# SLA-DQA (MHC class II antigen alpha chain), Sus scrofa [A7ISN2]

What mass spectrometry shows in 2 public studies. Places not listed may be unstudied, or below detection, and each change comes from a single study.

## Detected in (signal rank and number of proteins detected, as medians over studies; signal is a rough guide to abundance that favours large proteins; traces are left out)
• vocal fold; rank 790 of 1600 (1 study)
• small intestine submucosa; rank 780 of 1300 (1 study)
• pituitary gland; rank 4500 of 6400 (1 study)